== Proteins of back skin of the green anole lizard (Anolis carolinensis) [1-225 of 1129] ==

Back skin was dissected from green anole lizards and solubilized in a strong urea, thiourea and detergent buffer at high temperature. It served as the skin reference against which claw-associated proteins were compared. Proteins were identified against the anole reference proteome and ranked by how many peptide spectra matched each one.

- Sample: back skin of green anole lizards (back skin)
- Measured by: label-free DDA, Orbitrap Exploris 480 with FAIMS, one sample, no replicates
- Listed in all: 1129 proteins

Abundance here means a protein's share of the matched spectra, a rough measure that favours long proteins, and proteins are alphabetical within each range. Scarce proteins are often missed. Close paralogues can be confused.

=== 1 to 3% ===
Id,Protein
A0A803TC99,SH3 domain-containing protein
A0A803THA1,AHNAK nucleoprotein
A0A803TYG0,Fibronectin type-III domain-containing protein
COL12A1,Collagen type XII alpha 1 chain
COL1A1,Alpha-1 type I collagen
COL6A3,Collagen type VI alpha 3 chain
dsp,SH3 domain-containing protein
KRT15,Keratin 15
krt36,Keratin 36
LOC100553064,IF rod domain-containing protein
LOC100560037,
LOC100566088,IF rod domain-containing protein

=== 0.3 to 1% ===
Gene or accession,Name
A0A803T1B7,EF-hand domain-containing protein
A0A803T3H5,Lamin A/C
A0A803TES0,Methanethiol oxidase
actn4,Alpha-actinin-4
akap12,A kinase-anchoring proteins AKAP-5 and AKAP-12 calmodulin (CaM)-binding domain-containing protein
ANXA2,Annexin
apob,Apolipoprotein B
c3,Complement C3
COL1A2,Collagen type I alpha 2 chain
COL6A2,Collagen type VI alpha 2 chain
DCN,Decorin
DSG1,Desmoglein 4
dst,SH3 domain-containing protein
DYNC1H1,Dynein cytoplasmic 1 heavy chain 1
eppk1,Uncharacterized protein
flna,Calponin-homology (CH) domain-containing protein
G1KUH3,Junction plakoglobin
G1KYJ6,Desmoplakin SH3 domain-containing protein
HSPA2,Heat shock protein family A (Hsp70) member 2
iqgap1,IQ motif containing GTPase activating protein 1
krt18,IF rod domain-containing protein
li-ac-37,Keratin
LOC100552076,IF rod domain-containing protein
LOC100554364,Heat shock protein family A (Hsp70) member 8
LOC100554738,Transferrin-like domain-containing protein
LOC100562375,Albumin domain-containing protein
LOC100564200,
LOC100565442,Cadherin domain-containing protein
LOC100567488,Beta-actin
myh9,Myosin-9
PKP1,Plakophilin 1
PPL,Periplakin
SPTBN1,Spectrin beta chain
VIM,Vimentin

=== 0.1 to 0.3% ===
Id,Protein
A0A803SP40,CD109 molecule
A0A803SYH4,EH domain containing 2
A0A803T134,PDZ domain-containing protein
A0A803T1H6,VWFA domain-containing protein
A0A803T2N4,Alpha-macroglobulin receptor-binding domain-containing protein
A0A803T4W8,CD109 molecule
A0A803T9A6,Inter-alpha-trypsin inhibitor heavy chain H3
A0A803T9Z4,"Alpha-1,4 glucan phosphorylase"
A0A803TE62,AHNAK nucleoprotein
A0A803TJX9,Tubulin beta chain
A0A803TM46,"Alpha-1,4 glucan phosphorylase"
A0A803TZI3,Methanethiol oxidase
ACTG2,"Actin, gamma-enteric smooth muscle"
ACTN1,Alpha-actinin-1
ACTR1B,Actin related protein 1B
AHCY,Adenosylhomocysteinase
ALDH2,"Aldehyde dehydrogenase, mitochondrial"
aldh9a1,4-trimethylaminobutyraldehyde dehydrogenase
ALDOA,Fructose-bisphosphate aldolase
ANXA1,Annexin
ANXA5,Annexin
ANXA6,Annexin
ATIC,Bifunctional purine biosynthesis protein ATIC
ATP5F1A,ATP synthase subunit alpha
ATP5F1B,ATP synthase subunit beta
capn1,Calpain-1 catalytic subunit
CCT2,T-complex protein 1 subunit beta
cct3,T-complex protein 1 subunit gamma
CLTC,Clathrin heavy chain
CLTCL1,Clathrin heavy chain
CNP,"2',3'-cyclic-nucleotide 3'-phosphodiesterase"
COL3A1,Collagen type III alpha 1 chain
CORO1A,Coronin
CTNND1,Catenin delta 1
DES,Desmin
DPYSL3,Dihydropyrimidinase like 3
EDGY2,
EEF1A1,Elongation factor 1-alpha
eef2,Tr-type G domain-containing protein
EIF3A,Eukaryotic translation initiation factor 3 subunit A
EPRS1,Glutamyl-prolyl-tRNA synthetase 1
ESYT1,Extended synaptotagmin 1
EZR,Ezrin
F13A1,Coagulation factor XIII A chain
FBN1,Fibrillin 1
FLNB,Filamin B
FN1,Fibronectin
G1KD77,VWFA domain-containing protein
G1KH79,Inter-alpha-trypsin inhibitor heavy chain H3
G1KL13,Uncharacterized protein
g6pd,Glucose-6-phosphate 1-dehydrogenase
GAPDH,Glyceraldehyde-3-phosphate dehydrogenase
GC,Vitamin D-binding protein
gdi2,Rab GDP dissociation inhibitor
glud1,"Glutamate dehydrogenase 1, mitochondrial"
got2,Aspartate aminotransferase
gpi,Glucose-6-phosphate isomerase
GSTM4,Glutathione S-transferase
H9G4K1,Aldehyde dehydrogenase family 3 member A2
H9G7M9,phosphoribosylformylglycinamidine synthase
H9GA84,Creatine kinase M-type
H9GL50,Methanethiol oxidase
hnrnpa3,RRM domain-containing protein
HNRNPK,Heterogeneous nuclear ribonucleoprotein K
hnrnpr,RRM domain-containing protein
hsp90aa1,Heat shock protein HSP 90-alpha
HSP90AB1,Heat shock protein 90 alpha family class B member 1
HSP90B1,Endoplasmin
hspa5,78 kDa glucose-regulated protein
HSPA8,Heat shock protein family A (Hsp70) member 8
HSPA9,"Stress-70 protein, mitochondrial"
HSPD1,"60 kDa heat shock protein, mitochondrial"
IDH1,Isocitrate dehydrogenase
ITGB4,Integrin beta
krt8,"Keratin, type II cytoskeletal 8"
L7MZT5,Methanethiol oxidase
LAMA3,Laminin subunit alpha 3
lgals1,Galectin
LMNB1,Lamin B1
LOC100552501,glutathione transferase
LOC100553289,glutathione transferase
LOC100553546,Methanethiol oxidase
LOC100554058,Alcohol dehydrogenase 1F
LOC100554488,Glutathione S-transferase
LOC100556353,Methanethiol oxidase
LOC100556620,Globin domain-containing protein
LOC100557873,Alpha-2-macroglobulin-like protein 1
LOC100560351,Methanethiol oxidase
LOC100560629,"Keratin, type II cytoskeletal 5"
LOC100561212,Tubulin alpha chain
LOC100562036,Tubulin alpha chain
LOC100562152,Tubulin alpha chain
LOC100562580,Methanethiol oxidase
LOC100562973,Methanethiol oxidase
LOC100564200,IF rod domain-containing protein
LOC100564542,Sodium/potassium-transporting ATPase subunit alpha
LOC100566348,vesicle-fusing ATPase
LOC100566382,Catalase
LOC100566793,Complement C3
LOC100567055,IF rod domain-containing protein
LOC100567732,PLA2c domain-containing protein
LOC100568179,NADH-cytochrome b5 reductase
LTA4H,Leukotriene A(4) hydrolase
MDH2,Malate dehydrogenase
MSN,Moesin
MTHFD1,"C-1-tetrahydrofolate synthase, cytoplasmic"
mvp,Major vault protein
MYH10,Myosin heavy chain 10
myh11,Myosin heavy chain 14
myh3,Myosin heavy chain 3
ncl,RRM domain-containing protein
NPEPPS,Aminopeptidase puromycin sensitive
OGN,Mimecan
P4HB,Protein disulfide-isomerase
PA2G4,Proliferation-associated 2G4
PAPLN,"Papilin, proteoglycan like sulfated glycoprotein"
PCK2,phosphoenolpyruvate carboxykinase (GTP)
PDIA3,Protein disulfide-isomerase
PKM,Pyruvate kinase
PKP3,Plakophilin 3
POSTN,Periostin
PRELP,Proline and arginine rich end leucine rich repeat protein
PRPH,Peripherin
PYGB,"Alpha-1,4 glucan phosphorylase"
rpsa,Small ribosomal subunit protein uS2
SFN,Stratifin
sptbn2,Spectrin beta chain
TLN1,Talin 1
tmpo,Thymopoietin
TPI1,Triosephosphate isomerase
TRIM29,Tripartite motif containing 29
tubal3,Tubulin alpha chain
tubb4b,Tubulin beta chain
UBA1,E1 ubiquitin-activating enzyme
USP5,Ubiquitin carboxyl-terminal hydrolase
VAT1,Vesicle amine transport 1
VCL,Vinculin
VCP,Transitional endoplasmic reticulum ATPase
VILL,Villin like

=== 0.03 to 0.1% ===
Gene,Protein name
A0A803THZ1,Septin-type G domain-containing protein
ALDH6A1,methylmalonate-semialdehyde dehydrogenase (CoA acylating)
ANXA3,Annexin
atl3,GB1/RHD3-type G domain-containing protein
ATP6V1A,H(+)-transporting two-sector ATPase
CCT5,T-complex protein 1 subunit epsilon
CCT7,T-complex protein 1 subunit eta
CCT8,T-complex protein 1 subunit theta
CS,Citrate synthase
CSPG4,Chondroitin sulfate proteoglycan 4
CTNNA1,Catenin alpha 1
CTNNB1,Catenin beta-1
CTSD,Cathepsin D
DPYSL2,Dihydropyrimidinase-related protein 2
ENO2,phosphopyruvate hydratase
FGB,Fibrinogen beta chain
GART,Trifunctional purine biosynthetic protein adenosine-3
GCAT,Glycine C-acetyltransferase
ILF3,Interleukin enhancer binding factor 3
LAMB3,Laminin subunit beta 3
ldha,L-lactate dehydrogenase
LOC100553870,Histone H4
LOC100554762,RRM domain-containing protein
LOC100555038,40S ribosomal protein S4
LOC100560217,Serpin domain-containing protein
LOC103281372,Perilipin
NID1,Nidogen 1
PAICS,PurE domain-containing protein
ppp2r1a,Protein phosphatase 2 scaffold subunit Aalpha
PRKAR2A,cAMP-dependent protein kinase type II-alpha regulatory subunit
PSMC6,"Proteasome 26S subunit, ATPase 6"
psmd2,26S proteasome non-ATPase regulatory subunit 2
RAB7A,"RAB7A, member RAS oncogene family"
rack1,Small ribosomal subunit protein RACK1
rpl10a,Ribosomal protein
SEPTIN2,Septin
SERPINB5,Serpin family B member 5
SYNCRIP,Synaptotagmin binding cytoplasmic RNA interacting protein
tktl1,transketolase
YWHAQ,Tyrosine 3-monooxygenase/tryptophan 5-monooxygenase activation protein theta

Large epidermal scaffold and desmosome proteins such as AHNAK and desmoplakin rank near the top, alongside intermediate-filament keratins and dermal collagens of types I, VI and XII. Spectral counts favour long proteins, so very large proteins rank higher here than their molar amounts would put them. Albumin, apolipoprotein B, transferrin and complement C3 come from blood in the tissue.